# Arabidopsis thaliana Probable serine/threonine protein kinase IRE (IRE)

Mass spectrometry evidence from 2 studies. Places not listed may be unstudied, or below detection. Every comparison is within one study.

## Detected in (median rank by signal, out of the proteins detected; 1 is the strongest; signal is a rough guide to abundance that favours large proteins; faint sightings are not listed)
* whole plant  rank 5400 of 10000 (1 study)

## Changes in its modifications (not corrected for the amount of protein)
* S558 phosphorylation (Q9LE81): Arabidopsis thaliana suspension cell cultures | phosphate vs phosphate-starved | 6.6-fold higher (n=4)
* S558 phosphorylation (Q9LE81): Arabidopsis thaliana suspension cell cultures | phosphite vs phosphate-starved | 14-fold higher (n=3)
* S559 phosphorylation (Q9LE81): Arabidopsis thaliana suspension cell cultures | phosphate vs phosphate-starved | 7.6-fold higher (n=4)
* S559 phosphorylation (Q9LE81): Arabidopsis thaliana suspension cell cultures | phosphite vs phosphate-starved | 14-fold higher (n=3)